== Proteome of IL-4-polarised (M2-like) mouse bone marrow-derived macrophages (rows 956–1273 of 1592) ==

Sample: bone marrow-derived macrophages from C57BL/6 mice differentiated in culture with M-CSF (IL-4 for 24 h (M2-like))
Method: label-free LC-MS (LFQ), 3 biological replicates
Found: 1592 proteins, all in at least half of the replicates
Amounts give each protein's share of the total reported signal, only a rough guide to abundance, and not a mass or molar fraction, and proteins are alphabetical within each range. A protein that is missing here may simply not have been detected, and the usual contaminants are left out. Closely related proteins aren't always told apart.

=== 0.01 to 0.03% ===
Abr [Q5SSL4]
Acads [Q07417]
Acadsb [Q9DBL1]
Acadvl [P50544]
Aco1 [P28271]
Actr1b [Q8R5C5]
Adprh [P54923]
Agps [Q8C0I1]
Aip [O08915]
Aldh1l1 [Q8R0Y6]
Aldh3b1 [Q80VQ0]
Aldh7a1 [Q9DBF1]
Arhgef2 [Q60875]
Atg7 [Q9D906]
Atl3 [Q91YH5]
Atp13a1 [Q9EPE9]
Atp6v0d2 [Q80SY3]
Bag6 [Q9Z1R2]
Camk1 [Q91YS8]
Casp8 [O89110]
Cdv3 [Q4VAA2]
Cops3 [O88543]
Cox5b [P19536]
Cpt1a [P97742]
Crkl [P47941]
Csde1 [Q91W50]
Ctnnd1 [P30999]
Cyb5r1 [Q9DB73]
Dad1 [P61804]
Daglb [Q91WC9]
Dbnl [Q62418]
Dctn4 [Q8CBY8]
Ddi2 [A2ADY9]
Ddx1 [Q91VR5]
Ddx6 [P54823]
Dnajc13 [G3X922]
Dync1li1 [Q8R1Q8]
Dynll1 [P63168]
Edc4 [Q3UJB9]
Eea1 [Q8BL66]
Eftud2 [O08810]
Eif1/Eif1b [P48024]
Eif2s2 [Q99L45]
Eif3d [O70194]
Eif3i [Q9QZD9]
Eif4g2 [Q62448]
Eif5 [P59325]
Elavl1 [P70372]
Epb41l1 [Q9Z2H5]
Eps15 [P42567]
Ergic1 [Q9DC16]
Ewsr1 [Q61545]
Ezr [P26040]
Faf2 [Q3TDN2]
Fkbp8 [O35465]
Fyb1 [O35601]
Gapvd1 [Q6PAR5]
Gas7 [Q60780]
Gbp3 [Q61107]
Gclc [P97494]
Gfpt1 [P47856]
Gmppa [Q922H4]
Gnai3 [Q9DC51]
Gripap1 [Q8VD04]
Grpel1 [Q99LP6]
H1-2 [P15864]
H6pd [Q8CFX1]
Hdac1/Hdac2 [O09106]
Hdgf [P51859]
Hk2 [O08528]
Hnrnph1 [O35737]
Htra2 [Q9JIY5]
Iah1 [Q9DB29]
Icam1 [P13597]
Inpp5d [Q9ES52]
Inppl1 [Q6P549]
Itgax [Q9QXH4]
Ivd [Q9JHI5]
Jpt1 [P97825]
Kcnab2 [P62482]
Kpna4 [O35343]
Lgals9 [O08573]
Lman2 [Q9DBH5]
Lonp1 [Q8CGK3]
Lrch4 [Q921G6]
Lrpprc [Q6PB66]
Lrrfip1 [Q3UZ39]
Man2a1 [P27046]
Map2k1 [P31938]
Mapre1 [Q61166]
Mars1 [Q68FL6]
Mat2a [Q3THS6]
Mavs [Q8VCF0]
Me2 [Q99KE1]
Mmp12 [P34960]
Mob1a [Q921Y0]
Mocos [Q14CH1]
Mri1 [Q9CQT1]
Mtap [Q9CQ65]
Mtdh [Q80WJ7]
Mthfd1l [Q3V3R1]
Myo5a [Q99104]
Myo9b [Q9QY06]
Ncf1 [Q09014]
Ncstn [P57716]
Ndufa9 [Q9DC69]
Ndufb10 [Q9DCS9]
Ndufv1 [Q91YT0]
Nipsnap3b [Q9CQE1]
Nisch [Q80TM9]
Nln [Q91YP2]
Nploc4 [P60670]
Nptn [P97300]
Nsdhl [Q9R1J0]
Nt5c2 [Q3V1L4]
Nutf2 [P61971]
Oasl1 [Q8VI94]
Osbpl9 [A2A8Z1]
Pafah1b2 [Q61206]
Pcca [Q91ZA3]
Pfkl [P12382]
Pitrm1 [Q8K411]
Pkn1 [P70268]
Pla2g15 [Q8VEB4]
Pla2g7 [Q60963]
Pon3 [Q62087]
Ppt2 [O35448]
Prkacb [P68181]
Psat1 [Q99K85]
Psmb2 [Q9R1P3]
Psmd13 [Q9WVJ2]
Psmd7 [P26516]
Ptpre [P49446]
Ptrh2 [Q8R2Y8]
Puf60 [Q3UEB3]
Pura [P42669]
Pycr3 [Q9DCC4]
Pyhin1/Ifi214 [Q8BV49]
QNG1 [G3X8U3]
Rab21 [P35282]
Rab32 [Q9CZE3]
Rab3il1 [Q8VDV3]
Rabggta [Q9JHK4]
Rap2c [Q8BU31]
Rars1 [Q9D0I9]
Rilpl2 [Q99LE1]
Ripk1 [Q60855]
Rpl13a [P19253]
Rraga/Rragb [Q80X95]
Ruvbl2 [Q9WTM5]
Sar1a [P36536]
Scp2 [P32020]
Sdf2l1 [Q9ESP1]
Sdhb [Q9CQA3]
Sec24b [Q80ZX0]
Sec24c [G3X972]
Serpinb9 [O08797]
Set [Q9EQU5]
Slc2a6 [Q3UDF0]
Smap2 [Q7TN29]
Smpdl3a [P70158]
Snap23 [O09044]
Snrnp200 [Q6P4T2]
Snrpe [P62305]
Sord [Q64442]
Spr [Q64105]
Sptbn1 [Q62261]
Sqstm1 [Q64337]
Srm [Q64674]
Srp68 [Q8BMA6]
Srp72 [F8VQC1]
Srsf7 [Q8BL97]
Ssrp1 [Q08943]
Stoml2 [Q99JB2]
Strap [Q9Z1Z2]
Stx7 [O70439]
Taok3 [Q8BYC6]
Tbc1d13 [Q8R3D1]
Themis2 [Q91YX0]
Tomm34 [Q9CYG7]
Tra2b [P62996]
Tradd [Q3U0V2]
Trnt1 [Q8K1J6]
Txndc12 [Q9CQU0]
Uba2 [Q9Z1F9]
Ubap2l [Q80X50]
Ubxn1 [Q922Y1]
Uqcr10 [Q8R1I1]
Usp4 [P35123]
Usp9x [P70398]
Vapa [Q9WV55]
Vcl [Q64727]
Vps26c [O35075]
Vps29 [Q9QZ88]
Vta1 [Q9CR26]
Wdr91 [Q7TMQ7]

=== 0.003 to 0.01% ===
Aacs [Q9D2R0]
Abcd3 [P55096]
Abhd14b [Q8VCR7]
Adpgk [Q8VDL4]
Ampd3 [O08739]
Ap2a1 [P17426]
Apex1 [P28352]
Atp6ap1 [Q9R1Q9]
C1qb [P14106]
Ca13 [Q9D6N1]
Capn1 [O35350]
Caprin1 [Q60865]
Ccdc22 [Q9JIG7]
Celf2 [Q9Z0H4]
Chordc1 [Q9D1P4]
Commd3 [Q63829]
Dcps [Q9DAR7]
Dcxr [Q91X52]
Ddb1 [Q3U1J4]
Ddx19a [Q61655]
Decr1 [Q9CQ62]
Degs1 [O09005]
Dennd4c [A6H8H2]
Dnaja1 [P63037]
Dtx3l [Q3UIR3]
Dync1i2 [O88487]
Eif1a [Q60872]
Eif3h [Q91WK2]
Eif3m [Q99JX4]
Enoph1 [Q8BGB7]
Epb41l2 [O70318]
Gaa [P70699]
Galk2 [Q68FH4]
Gcn1 [E9PVA8]
Gdi1 [P50396]
Gnas [P63094]
Gorasp2 [Q99JX3]
Hacd3 [Q8K2C9]
Hip1 [Q8VD75]
Hmgb1 [P63158]
Hs1bp3 [Q3TC93]
Iars2 [Q8BIJ6]
Ifi35 [Q9D8C4]
Il1rn [P25085]
Inpp1 [P49442]
Irf5 [P56477]
Kpna3 [O35344]
Letm1 [Q9Z2I0]
Lilrb4a [Q64281]
Lipe [P54310]
Lxn [P70202]
Metap1 [Q8BP48]
Msra [Q9D6Y7]
Mthfd1 [Q922D8]
Myadm [O35682]
Myg1 [Q9JK81]
Naa15 [Q80UM3]
Naga [Q9QWR8]
Naxd [Q9CZ42]
Ndufa10 [Q99LC3]
Ndufa13 [Q9ERS2]
Nit1 [Q8VDK1]
Nmi [O35309]
Nomo1 [Q6GQT9]
Nqo2 [Q9JI75]
Nras [P08556]
Nub1 [P54729]
Paics [Q9DCL9]
Parp4 [E9PYK3]
Parp9 [Q8CAS9]
Pdap1 [Q3UHX2]
Pdcd5 [P56812]
Pde12 [Q3TIU4]
Pdlim5 [Q8CI51]
Pea15 [Q62048]
Pfas [Q5SUR0]
Pgm1 [Q9D0F9]
Pgm2 [Q7TSV4]
Pik3ap1 [Q9EQ32]
Pitpnb [P53811]
Plaa [P27612]
Plod3 [Q9R0E1]
Plxnb2 [B2RXS4]
Ppt1 [O88531]
Ptgr3 [Q8BGC4]
Ptk2b [Q9QVP9]
Pygl [Q9ET01]
Qki [Q9QYS9]
Raly [Q64012]
Rap1gds1 [E9Q912]
Rpl15 [Q9CZM2]
Rpl8 [P62918]
RTRAF [Q9CQE8]
Sarnp [Q9D1J3]
Sec23a [Q01405]
Septin11 [Q8C1B7]
Septin8 [Q8CHH9]
Sh3bp1 [P55194]
Slc12a9 [Q99MR3]
Slc25a10 [Q9QZD8]
Snrpb/Snrpn [P27048]
Snx6 [Q6P8X1]
Stx8 [O88983]
Tap2 [P36371]
Tbxas1 [P36423]
Tecpr1 [Q80VP0]
Tecr [Q9CY27]
Thrap3 [Q569Z6]
Tm9sf3 [Q9ET30]
Tmed5 [Q9CXE7]
Tmed9 [Q99KF1]
Tmx3 [Q8BXZ1]
Tor3a [Q9ER38]
Trem2 [Q99NH8]
Uba5 [Q8VE47]
Ubr4 [A2AN08]
Vasp [P70460]
Vav1 [P27870]
Vps11 [Q91W86]
Washc5 [Q8C2E7]
Wdr26 [Q8C6G8]
Wdr81 [Q5ND34]